## Protein content of mouse jejunum from germ-free and microbially colonized gnotobiotic mice [1-384 of 1152]

Jejunal tissue was taken from young C57BL/6J mice born to gnotobiotic dams that were either kept germ-free or colonized with a defined consortium of twelve mouse-derived bacteria, five yeast species, or both. Tissue lysates were digested, labelled with isobaric tandem mass tags and analysed together in one multiplexed run, so this list describes jejunal tissue across all colonization states combined. The jejunum is the absorptive middle part of the small intestine; its lining enterocytes carry brush-border digestive enzymes and package dietary lipid, and the wall also contains smooth muscle and blood.

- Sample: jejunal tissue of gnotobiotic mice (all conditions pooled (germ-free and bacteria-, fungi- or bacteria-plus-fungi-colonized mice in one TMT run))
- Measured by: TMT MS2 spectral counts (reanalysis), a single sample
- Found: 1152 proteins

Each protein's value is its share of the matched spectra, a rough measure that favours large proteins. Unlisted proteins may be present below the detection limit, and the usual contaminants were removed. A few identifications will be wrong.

Gene	Accession	Description	Abundance (%)
Myh11	O08638	Myosin-11	0.9
Flna	Q8BTM8	Filamin-A	0.7
Rbp2	Q08652	Retinol-binding protein 2	0.63
Sis	F8VQM5	Sucrase-isomaltase, intestinal	0.62
Myh9	Q8VDD5	Myosin-9	0.54
Plec	Q9QXS1	Plectin	0.53
Alb	P07724	Albumin	0.53
Krt8	P11679	Keratin, type II cytoskeletal 8	0.49
Mttp	O08601	Microsomal triglyceride transfer protein large subunit	0.48
Atp1a1	Q8VDN2	Sodium/potassium-transporting ATPase subunit alpha-1	0.47
Cps1	Q8C196	Carbamoyl-phosphate synthase [ammonia], mitochondrial	0.45
Anpep	P97449	Aminopeptidase N	0.43
Dync1h1	Q9JHU4	Cytoplasmic dynein 1 heavy chain 1	0.41
Actb	P60710	Actin, cytoplasmic 1	0.41
Myh14	Q6URW6	Myosin-14	0.41
Rrbp1	Q99PL5	Ribosome-binding protein 1	0.39
Vil1	Q62468	Villin-1	0.39
Lct	F8VPT3	Lactase/phlorizin hydrolase	0.38
Sptan1	P16546	Spectrin alpha chain, non-erythrocytic 1	0.38
Hsp90ab1	P11499	Heat shock protein HSP 90-beta	0.37
Cltc	Q68FD5	Clathrin heavy chain 1	0.37
Krt19	P19001	Keratin, type I cytoskeletal 19	0.35
Actn4	P57780	Alpha-actinin-4	0.35
Hspa8	P63017	Heat shock cognate 71 kDa protein	0.35
Eef2	P58252	Elongation factor 2	0.33
Myo1a	O88329	Unconventional myosin-Ia	0.33
Ahnak	E9Q616	AHNAK nucleoprotein	0.32
Hsp90b1	P08113	Endoplasmin	0.32
P4hb	P09103	Protein disulfide-isomerase	0.31
Pls1	Q3V0K9	Plastin-1	0.31
Flnb	Q80X90	Filamin-B	0.29
Enpep	P16406	Glutamyl aminopeptidase	0.29
Vcl	Q64727	Vinculin	0.29
Mdh2	P08249	Malate dehydrogenase, mitochondrial	0.29
Xdh	Q00519	Xanthine dehydrogenase/oxidase	0.29
Tf	Q921I1	Serotransferrin	0.28
Eno1	P17182	Alpha-enolase	0.28
Pkm	P52480	Pyruvate kinase PKM	0.28
Iqgap2	Q3UQ44	Ras GTPase-activating-like protein IQGAP2	0.28
Hspa5	P20029	Endoplasmic reticulum chaperone BiP	0.27
Acsl5	Q8JZR0	Long-chain-fatty-acid--CoA ligase 5	0.27
Vcp	Q01853	Transitional endoplasmic reticulum ATPase	0.27
Tln1	P26039	Talin-1	0.27
Tkt	P40142	Transketolase	0.26
Mme	Q61391	Neprilysin	0.26
Iqgap1	Q9JKF1	Ras GTPase-activating-like protein IQGAP1	0.25
Cat	P24270	Catalase	0.25
Hspd1	P63038	60 kDa heat shock protein, mitochondrial	0.25
Aldh1a1	P24549	Aldehyde dehydrogenase 1A1	0.24
Ckmt1	P30275	Creatine kinase U-type, mitochondrial	0.24
Sptbn1	Q62261	Spectrin beta chain, non-erythrocytic 1	0.24
Cndp2	Q9D1A2	Cytosolic non-specific dipeptidase	0.23
Lap3	Q9CPY7	Cytosol aminopeptidase	0.23
Aco1	P28271	Cytoplasmic aconitate hydratase	0.23
Mylk	Q6PDN3	Myosin light chain kinase, smooth muscle	0.23
Papss2	O88428	Bifunctional 3'-phosphoadenosine 5'-phosphosulfate synthase 2	0.23
Myo7b	Q99MZ6	Unconventional myosin-VIIb	0.22
Atp5f1b	P56480	ATP synthase F(1) complex catalytic subunit beta, mitochondrial	0.22
Gpd2	Q64521	Glycerol-3-phosphate dehydrogenase, mitochondrial	0.22
Ezr	P26040	Ezrin	0.21
Aldob	Q91Y97	Fructose-bisphosphate aldolase B	0.21
Ctnna1	P26231	Catenin alpha-1	0.21
Canx	P35564	Calnexin	0.21
Xpnpep1	Q6P1B1	Xaa-Pro aminopeptidase 1	0.21
Eef1a1	P10126	Elongation factor 1-alpha 1	0.21
Hkdc1	Q91W97	Hexokinase HKDC1	0.21
Anxa6	P14824	Annexin A6	0.21
Krt20	Q9D312	Keratin, type I cytoskeletal 20	0.21
Idh1	O88844	Isocitrate dehydrogenase [NADP] cytoplasmic	0.21
Slc25a5	P51881	ADP/ATP translocase 2	0.21
Ace	P09470	Angiotensin-converting enzyme	0.21
Calr	P14211	Calreticulin	0.21
Aco2	Q99KI0	Aconitate hydratase, mitochondrial	0.21
Anxa2	P07356	Annexin A2	0.21
Hsd17b4	P51660	Peroxisomal multifunctional enzyme type 2	0.2
Maoa	Q64133	Amine oxidase [flavin-containing] A	0.2
Sdha	Q8K2B3	Succinate dehydrogenase [ubiquinone] flavoprotein subunit, mitochondrial	0.2
Gda	Q9R111	Guanine deaminase	0.2
Hspa9	P38647	Stress-70 protein, mitochondrial	0.19
Des	P31001	Desmin	0.19
Ldha	P06151	L-lactate dehydrogenase A chain	0.19
Amy2a5	P00688	Pancreatic alpha-amylase 2a5	0.19
Ganab	Q8BHN3	Neutral alpha-glucosidase AB	0.19
Pgk1	P09411	Phosphoglycerate kinase 1	0.19
Vim	P20152	Vimentin	0.19
Ogdh	Q60597	2-oxoglutarate dehydrogenase complex component E1	0.19
Tpi1	P17751	Triosephosphate isomerase	0.19
Ywhaz	P63101	14-3-3 protein zeta/delta	0.18
Adh6a	E9Q5Z6	Alcohol dehydrogenase 6A (class V)	0.18
Hbb-bs	A8DUK4	Beta-globin	0.18
Atp5f1a	Q03265	ATP synthase F(1) complex subunit alpha, mitochondrial	0.18
Myo1d	Q5SYD0	Unconventional myosin-Id	0.18
Dsp	E9Q557	Desmoplakin	0.18
Hadha	Q8BMS1	Trifunctional enzyme subunit alpha, mitochondrial	0.18
Uba1	Q02053	Ubiquitin-like modifier-activating enzyme 1	0.18
Copb2	O55029	Coatomer subunit beta'	0.18
Immt	Q8CAQ8	MICOS complex subunit Mic60	0.18
Anxa4	P97429	Annexin A4	0.18
Tuba1b	P05213	Tubulin alpha-1B chain	0.18
Hspa4	Q61316	Heat shock 70 kDa protein 4	0.18
Acadvl	P50544	Very long-chain specific acyl-CoA dehydrogenase, mitochondrial	0.18
Ncl	P09405	Nucleolin	0.18
Ndufs1	Q91VD9	NADH-ubiquinone oxidoreductase 75 kDa subunit, mitochondrial	0.18
Pdia3	P27773	Protein disulfide-isomerase A3	0.18
Ces2e	Q8BK48	Pyrethroid hydrolase Ces2e	0.18
Kpnb1	P70168	Importin subunit beta-1	0.17
Cald1	E9QA15	Caldesmon 1	0.17
Sec31a	Q3UPL0	Protein transport protein Sec31A	0.17
Ugdh	O70475	UDP-glucose 6-dehydrogenase	0.17
Ppa1	Q9D819	Inorganic pyrophosphatase	0.17
Acox1	Q9R0H0	Peroxisomal acyl-coenzyme A oxidase 1	0.17
Cdh17	Q9R100	Cadherin-17	0.17
Ahcy	P50247	Adenosylhomocysteinase	0.17
Gapdh	P16858	Glyceraldehyde-3-phosphate dehydrogenase	0.17
Mdh1	P14152	Malate dehydrogenase, cytoplasmic	0.17
Hsp90aa1	P07901	Heat shock protein HSP 90-alpha	0.17
Gpd1	P13707	Glycerol-3-phosphate dehydrogenase [NAD(+)], cytoplasmic	0.17
Psme1	P97371	Proteasome activator complex subunit 1	0.16
Aldh2	P47738	Aldehyde dehydrogenase, mitochondrial	0.16
Taldo1	Q93092	Transaldolase	0.16
Tubb5	P99024	Tubulin beta-5 chain	0.16
Oat	P29758	Ornithine aminotransferase, mitochondrial	0.16
Prdx1	P35700	Peroxiredoxin-1	0.16
Aldoa	P05064	Fructose-bisphosphate aldolase A	0.16
Ckb	Q04447	Creatine kinase B-type	0.16
Fabp1	P12710	Fatty acid-binding protein, liver	0.16
Ap2b1	Q9DBG3	AP-2 complex subunit beta	0.16
Aldh9a1	Q9JLJ2	4-trimethylaminobutyraldehyde dehydrogenase	0.16
Aldh18a1	Q9Z110	Delta-1-pyrroline-5-carboxylate synthase	0.16
Dpp4	P28843	Dipeptidyl peptidase 4	0.15
Apob	E9Q414	Apolipoprotein B-100	0.15
Dpysl2	O08553	Dihydropyrimidinase-related protein 2	0.15
Tcp1	P11983	T-complex protein 1 subunit alpha	0.15
Wdr1	O88342	WD repeat-containing protein 1	0.15
Lmnb1	P14733	Lamin-B1	0.15
Etfa	Q99LC5	Electron transfer flavoprotein subunit alpha, mitochondrial	0.15
Actn1	Q7TPR4	Alpha-actinin-1	0.15
Tpm2	P58774	Tropomyosin beta chain	0.15
Gpi	P06745	Glucose-6-phosphate isomerase	0.15
Krt18	P05784	Keratin, type I cytoskeletal 18	0.15
Scin	Q60604	Scinderin	0.15
Anxa13	Q99JG3	Annexin A13	0.15
Atp1b1	P14094	Sodium/potassium-transporting ATPase subunit beta-1	0.15
Pgd	Q9DCD0	6-phosphogluconate dehydrogenase, decarboxylating	0.15
Rab1a	P62821	Ras-related protein Rab-1A	0.15
Copa	Q8CIE6	Coatomer subunit alpha	0.14
Hyou1	Q9JKR6	Hypoxia up-regulated protein 1	0.14
Ppp2r1a	Q76MZ3	Serine/threonine-protein phosphatase 2A 65 kDa regulatory subunit A alpha isoform	0.14
Gsto1	O09131	Glutathione S-transferase omega-1	0.14
Hba-a1	Q91VB8	Alpha globin 1	0.14
Aldh1b1	Q9CZS1	Aldehyde dehydrogenase X, mitochondrial	0.14
Pfkp	Q9WUA3	ATP-dependent 6-phosphofructokinase, platelet type	0.14
Alpi	F8VPQ6	Alkaline phosphatase	0.14
Got2	P05202	Aspartate aminotransferase, mitochondrial	0.14
Gstm3	P19639	Glutathione S-transferase Mu 3	0.14
Cs	Q9CZU6	Citrate synthase, mitochondrial	0.14
Rpn1	Q91YQ5	Dolichyl-diphosphooligosaccharide--protein glycosyltransferase subunit 1	0.14
Gmds	Q8K0C9	GDP-mannose 4,6 dehydratase	0.14
Atp2a2	O55143	Sarcoplasmic/endoplasmic reticulum calcium ATPase 2	0.14
Aldh1l1	Q8R0Y6	Cytosolic 10-formyltetrahydrofolate dehydrogenase	0.14
Fh	P97807	Fumarate hydratase, mitochondrial	0.14
Gpt	Q8QZR5	Alanine aminotransferase 1	0.14
Gdi2	Q61598	Rab GDP dissociation inhibitor beta	0.14
Ppia	P17742	Peptidyl-prolyl cis-trans isomerase A	0.14
Cct3	P80318	T-complex protein 1 subunit gamma	0.14
Nherf1	P70441	Na(+)/H(+) exchange regulatory cofactor NHE-RF1	0.14
Cyp2d26	Q8CIM7	Cytochrome P450 2D26	0.14
Lgals4	Q8K419	Galectin-4	0.14
Tagln	P37804	Transgelin	0.14
Lmna	P48678	Prelamin-A/C	0.14
Ace2	Q8R0I0	Angiotensin-converting enzyme 2	0.14
Crot	Q9DC50	Peroxisomal carnitine O-octanoyltransferase	0.14
Tkfc	Q8VC30	Triokinase/FMN cyclase	0.14
Enpp3	Q6DYE8	Ectonucleotide pyrophosphatase/phosphodiesterase family member 3	0.14
Eppk1	Q8R0W0	Epiplakin	0.14
Uba52	P62984	Ubiquitin-ribosomal protein eL40 fusion protein	0.14
Fabp2	P55050	Fatty acid-binding protein, intestinal	0.14
Ephx2	P34914	Bifunctional epoxide hydrolase 2	0.14
Copb1	Q9JIF7	Coatomer subunit beta	0.14
Mvp	Q9EQK5	Major vault protein	0.14
Lta4h	P24527	Leukotriene A-4 hydrolase	0.14
Aoc1	Q8JZQ5	Diamine oxidase [copper-containing]	0.14
Sdhb	Q9CQA3	Succinate dehydrogenase [ubiquinone] iron-sulfur subunit, mitochondrial	0.14
Serpinb1a	Q9D154	Leukocyte elastase inhibitor A	0.14
Pck1	Q9Z2V4	Phosphoenolpyruvate carboxykinase, cytosolic [GTP]	0.14
Lrpprc	Q6PB66	Leucine-rich PPR motif-containing protein, mitochondrial	0.14
Vdac1	Q60932	Non-selective voltage-gated ion channel VDAC1	0.13
Rps4x	P62702	Small ribosomal subunit protein eS4	0.13
Acadl	P51174	Long-chain specific acyl-CoA dehydrogenase, mitochondrial	0.13
Dpyd	Q8CHR6	Dihydropyrimidine dehydrogenase [NADP(+)]	0.13
Pdcd6ip	Q9WU78	Programmed cell death 6-interacting protein	0.13
Bpnt1	Q9Z0S1	3'(2'),5'-bisphosphate nucleotidase 1	0.13
Apoa4	P06728	Apolipoprotein A-IV	0.13
Cap1	P40124	Adenylyl cyclase-associated protein 1	0.13
Hnrnpk	P61979	Heterogeneous nuclear ribonucleoprotein K	0.13
Akr1a1	Q9JII6	Aldo-keto reductase family 1 member A1	0.13
Muc2	Q80Z19	Mucin-2	0.13
Prep	Q9QUR6	Prolyl endopeptidase	0.13
Epb41l3	Q9WV92	Band 4.1-like protein 3	0.13
Ada	P03958	Adenosine deaminase	0.13
Clca1	Q9D7Z6	Calcium-activated chloride channel regulator 1	0.13
Cyp2c65	Q148B1	unspecific monooxygenase	0.13
Plcb3	P51432	1-phosphatidylinositol 4,5-bisphosphate phosphodiesterase beta-3	0.13
Slc5a1	Q8C3K6	Sodium/glucose cotransporter 1	0.13
Slc3a2	P10852	Amino acid transporter heavy chain SLC3A2	0.13
Gsta1	P13745	Glutathione S-transferase A1	0.13
Ces2c	Q91WG0	Acylcarnitine hydrolase	0.13
Pdia4	P08003	Protein disulfide-isomerase A4	0.13
Uqcrc1	Q9CZ13	Cytochrome b-c1 complex subunit 1, mitochondrial	0.12
Txn	P10639	Thioredoxin	0.12
Dstn	Q9R0P5	Destrin	0.12
Tagln2	Q9WVA4	Transgelin-2	0.12
Myl6	Q60605	Myosin light polypeptide 6	0.12
Rps2	P25444	Small ribosomal subunit protein uS5	0.12
Pnp	P23492	Purine nucleoside phosphorylase	0.12
Npm1	Q61937	Nucleophosmin	0.12
Sucla2	Q9Z2I9	Succinate--CoA ligase [ADP-forming] subunit beta, mitochondrial	0.12
Etfdh	Q921G7	Electron transfer flavoprotein-ubiquinone oxidoreductase, mitochondrial	0.12
Hnrnpu	Q8VEK3	Heterogeneous nuclear ribonucleoprotein U	0.12
Itgb1	P09055	Integrin beta-1	0.12
Ces1f	Q91WU0	Carboxylesterase 1F	0.12
Hdlbp	Q8VDJ3	Vigilin	0.12
Cpb1	B2RS76	Carboxypeptidase B	0.12
Got1	P05201	Aspartate aminotransferase, cytoplasmic	0.12
Rps3	P62908	Small ribosomal subunit protein uS3	0.12
Stip1	Q60864	Stress-induced-phosphoprotein 1	0.12
H1-2	P15864	Histone H1.2	0.11
Por	P37040	NADPH--cytochrome P450 reductase	0.11
Abcd3	P55096	ATP-binding cassette sub-family D member 3	0.11
Gk	Q64516	Glycerol kinase	0.11
Ak2	Q9WTP6	Adenylate kinase 2, mitochondrial	0.11
Dld	O08749	Dihydrolipoyl dehydrogenase, mitochondrial	0.11
Pdia6	Q922R8	Protein disulfide-isomerase A6	0.11
Dnpep	Q9Z2W0	Aspartyl aminopeptidase	0.11
Apeh	Q8R146	Acylamino-acid-releasing enzyme	0.11
Calm1	P0DP26	Calmodulin-1	0.11
Epcam	Q99JW5	Epithelial cell adhesion molecule	0.11
Pepd	Q11136	Xaa-Pro dipeptidase	0.11
Prdx5	P99029	Peroxiredoxin-5, mitochondrial	0.11
H2bc4	Q6ZWY9	Histone H2B type 1-C/E/G	0.11
Vps35	Q9EQH3	Vacuolar protein sorting-associated protein 35	0.11
Acta2	P62737	Actin, aortic smooth muscle	0.11
Treh	Q9JLT2	Trehalase	0.11
Txnrd1	Q9JMH6	Thioredoxin reductase 1, cytoplasmic	0.11
Atic	Q9CWJ9	Bifunctional purine biosynthesis protein ATIC	0.11
Glud1	P26443	Glutamate dehydrogenase 1, mitochondrial	0.11
Fbp2	P70695	Fructose-1,6-bisphosphatase isozyme 2	0.11
Ctnnb1	Q02248	Catenin beta-1	0.11
Acaa2	Q8BWT1	3-ketoacyl-CoA thiolase, mitochondrial	0.11
Prdx6	O08709	Peroxiredoxin-6	0.11
Acadm	P45952	Medium-chain specific acyl-CoA dehydrogenase, mitochondrial	0.11
Cyp3a13	Q64464	Cytochrome P450 3A13	0.11
Mtarc2	Q922Q1	Mitochondrial amidoxime reducing component 2	0.11
Psma7	Q9Z2U0	Proteasome subunit alpha type-7	0.1
Hmgb2	P30681	High mobility group protein B2	0.1
Rpl6	P47911	Large ribosomal subunit protein eL6	0.1
Naaladl1	Q7M758	Aminopeptidase NAALADL1	0.1
Myo6	Q64331	Unconventional myosin-VI	0.1
Tpm3-rs7	D3Z2H9	Tropomyosin 3, related sequence 7	0.1
Ppib	P24369	Peptidyl-prolyl cis-trans isomerase B	0.1
Ywhaq	P68254	14-3-3 protein theta	0.1
Etfb	Q9DCW4	Electron transfer flavoprotein subunit beta	0.1
Cct6a	P80317	T-complex protein 1 subunit zeta	0.1
Cyb5r3	Q9DCN2	NADH-cytochrome b5 reductase 3	0.1
Ywhae	P62259	14-3-3 protein epsilon	0.1
Sord	Q64442	Sorbitol dehydrogenase	0.1
Apoa1	Q00623	Apolipoprotein A-I	0.1
Cpt2	P52825	Carnitine O-palmitoyltransferase 2, mitochondrial	0.1
Hnrnpab	Q99020	Heterogeneous nuclear ribonucleoprotein A/B	0.1
Pigr	O70570	Polymeric immunoglobulin receptor	0.1
Cct4	P80315	T-complex protein 1 subunit delta	0.1
H2-D1	P01899	H-2 class I histocompatibility antigen, D-B alpha chain	0.1
Ctrb1	Q9CR35	Chymotrypsinogen B	0.1
Copg1	Q9QZE5	Coatomer subunit gamma-1	0.1
Rpl3	P27659	Large ribosomal subunit protein uL3	0.1
Cct2	P80314	T-complex protein 1 subunit beta	0.1
Ddx3x	Q62167	ATP-dependent RNA helicase DDX3X	0.1
Uqcrc2	Q9DB77	Cytochrome b-c1 complex subunit 2, mitochondrial	0.1
Lrrc59	Q922Q8	Leucine-rich repeat-containing protein 59	0.1
Kif5b	Q61768	Kinesin-1 heavy chain	0.1
Arcn1	Q5XJY5	Coatomer subunit delta	0.1
Rpn2	Q9DBG6	Dolichyl-diphosphooligosaccharide--protein glycosyltransferase subunit 2	0.095
Erap1	Q9EQH2	Endoplasmic reticulum aminopeptidase 1	0.095
Pdzk1	Q9JIL4	Na(+)/H(+) exchange regulatory cofactor NHE-RF3	0.095
Ehd1	Q9WVK4	EH domain-containing protein 1	0.095
Sult1b1	Q9QWG7	Sulfotransferase 1B1	0.095
Idh3a	Q9D6R2	Isocitrate dehydrogenase [NAD] subunit alpha, mitochondrial	0.095
Gpx1	P11352	Glutathione peroxidase 1	0.095
Dera	Q91YP3	Deoxyribose-phosphate aldolase	0.095
Pgm1	Q9D0F9	Phosphoglucomutase-1	0.095
Rpsa	P14206	Small ribosomal subunit protein uS2	0.095
Pcbp1	P60335	Poly(rC)-binding protein 1	0.095
Mep1b	Q61847	Meprin A subunit beta	0.095
Rars1	Q9D0I9	Arginine--tRNA ligase, cytoplasmic	0.095
Rpl7a	P12970	Large ribosomal subunit protein eL8	0.095
Akr1c13	Q8VC28	Aldo-keto reductase family 1 member C13	0.095
Selenbp1	P17563	Methanethiol oxidase	0.095
Arf1	P84078	ADP-ribosylation factor 1	0.095
Lgals2	Q9CQW5	Galectin-2	0.095
Heph	Q9Z0Z4	Hephaestin	0.095
Cct7	P80313	T-complex protein 1 subunit eta	0.095
Anxa5	P48036	Annexin A5	0.095
Rps3a	P97351	Small ribosomal subunit protein eS1	0.095
Ctnnd1	P30999	Catenin delta-1	0.095
Cct8	P42932	T-complex protein 1 subunit theta	0.095
Rab2a	P53994	Ras-related protein Rab-2A	0.095
Acat1	Q8QZT1	Acetyl-CoA acetyltransferase, mitochondrial	0.095
Q91V76	Q91V76	Ester hydrolase C11orf54 homolog	0.095
Coro1c	Q9WUM4	Coronin-1C	0.095
Cbr1	P48758	Carbonyl reductase [NADPH] 1	0.095
Clca4b	Q3UW98	Chloride channel accessory 4B	0.095
Pfn1	P62962	Profilin-1	0.095
Scp2	P32020	Sterol carrier protein 2	0.088
Cmpk1	Q9DBP5	UMP-CMP kinase	0.088
Sult1d1	Q3UZZ6	Sulfotransferase 1 family member D1	0.088
Mtch2	Q791V5	Mitochondrial carrier homolog 2	0.088
Col6a3	E9PWQ3	Collagen alpha-3(VI) chain	0.088
Rps19	Q9CZX8	Small ribosomal subunit protein eS19	0.088
Pgam1	Q9DBJ1	Phosphoglycerate mutase 1	0.088
Atp5pb	Q9CQQ7	ATP synthase peripheral stalk subunit b, mitochondrial	0.088
Otc	P11725	Ornithine transcarbamylase, mitochondrial	0.088
Akr1b7	P21300	Aldo-keto reductase family 1 member B7	0.088
Fkbp4	P30416	Peptidyl-prolyl cis-trans isomerase FKBP4	0.088
Rps9	Q6ZWN5	Small ribosomal subunit protein uS4	0.088
Hmgb1	P63158	High mobility group protein B1	0.088
Slc25a3	Q8VEM8	Solute carrier family 25 member 3	0.088
Eef1g	Q9D8N0	Elongation factor 1-gamma	0.088
Ugt1a7	Q6ZQM8	UDP-glucuronosyltransferase 1A7	0.088
Abat	P61922	4-aminobutyrate aminotransferase, mitochondrial	0.088
Dpep1	P31428	Dipeptidase 1	0.088
Cyp2b10	P12791	Cytochrome P450 2B10	0.088
Adh1	P00329	Alcohol dehydrogenase 1	0.088
Aldh3a2	P47740	Aldehyde dehydrogenase family 3 member A2	0.088
Eif4a1	P60843	Eukaryotic initiation factor 4A-I	0.088
Tufm	Q8BFR5	Elongation factor Tu, mitochondrial	0.088
Acy1	Q99JW2	Aminoacylase-1	0.088
Pabpc1	P29341	Polyadenylate-binding protein 1	0.088
Hmgn5	Q9JL35	High mobility group nucleosome-binding domain-containing protein 5	0.088
Suclg2	Q9Z2I8	Succinate--CoA ligase [GDP-forming] subunit beta, mitochondrial	0.088
Rnpep	Q8VCT3	Aminopeptidase B	0.088
Slc27a4	Q91VE0	Long-chain fatty acid transport protein 4	0.088
Ehhadh	Q9DBM2	Peroxisomal bifunctional enzyme	0.088
Psma1	Q9R1P4	Proteasome subunit alpha type-1	0.088
Acads	Q07417	Short-chain specific acyl-CoA dehydrogenase, mitochondrial	0.088
Rplp0	P14869	Large ribosomal subunit protein uL10	0.088
Uap1l1	Q3TW96	UDP-N-acetylhexosamine pyrophosphorylase-like protein 1	0.088
Chdh	Q8BJ64	Choline dehydrogenase, mitochondrial	0.088
Cdhr2	E9Q7P9	Cadherin-related family member 2	0.088
Rack1	P68040	Small ribosomal subunit protein RACK1	0.088
Khk	P97328	Ketohexokinase	0.088
Nme2	Q01768	Nucleoside diphosphate kinase B	0.088
Hadh	Q61425	Hydroxyacyl-coenzyme A dehydrogenase, mitochondrial	0.088
Plin3	Q9DBG5	Perilipin-3	0.088
Arg2	O08691	Arginase-2, mitochondrial	0.08
H1-5	P43276	Histone H1.5	0.08
Snrnp200	Q6P4T2	U5 small nuclear ribonucleoprotein 200 kDa helicase	0.08
Tgm2	P21981	Protein-glutamine gamma-glutamyltransferase 2	0.08
Msn	P26041	Moesin	0.08
Rpl4	Q9D8E6	Large ribosomal subunit protein uL4	0.08
Psma6	Q9QUM9	Proteasome subunit alpha type-6	0.08
Ap2a2	P17427	AP-2 complex subunit alpha-2	0.08
Hspe1	Q64433	10 kDa heat shock protein, mitochondrial	0.08
Cox6b1	P56391	Cytochrome c oxidase subunit 6B1	0.08
Hnrnpa2b1	O88569	Heterogeneous nuclear ribonucleoproteins A2/B1	0.08
Cdh1	P09803	Cadherin-1	0.08
Rab7a	P51150	Ras-related protein Rab-7a	0.08
H4c1	P62806	Histone H4	0.08
Rps5	P97461	Small ribosomal subunit protein uS7	0.08
Prdx2	Q61171	Peroxiredoxin-2	0.08
Hadhb	Q99JY0	Trifunctional enzyme subunit beta, mitochondrial	0.08
Psap	Q61207	Prosaposin	0.08
Cryl1	Q99KP3	Lambda-crystallin homolog	0.08
Ces2a	Q8QZR3	Pyrethroid hydrolase Ces2a	0.08
Rab11b	P46638	Ras-related protein Rab-11B	0.08
Pebp1	P70296	Phosphatidylethanolamine-binding protein 1	0.08
H2ax	P27661	Histone H2AX	0.08
Arhgdia	Q99PT1	Rho GDP-dissociation inhibitor 1	0.08
Rdh7	O88451	Retinol dehydrogenase 7	0.08
Cth	Q8VCN5	Cystathionine gamma-lyase	0.08
Esd	Q9R0P3	S-formylglutathione hydrolase	0.08
Dlst	Q9D2G2	Dihydrolipoyllysine-residue succinyltransferase component of 2-oxoglutarate dehydrogenase complex, mitochondrial	0.08
Csrp1	P97315	Cysteine and glycine-rich protein 1	0.08
Rps6	P62754	Small ribosomal subunit protein eS6	0.08
Rps18	P62270	Small ribosomal subunit protein uS13	0.08

Absorptive enterocyte proteins rank highly: the brush-border hydrolases sucrase-isomaltase, lactase and aminopeptidase N, the microvillus core proteins villin-1, plastin-1 and myosin-Ia, and the lipid- and retinol-handling proteins Mttp and Rbp2. Smooth-muscle myosin-11 at the top reflects the muscular layers of the intestinal wall. Albumin and serotransferrin come at least partly from blood and interstitial fluid in the tissue.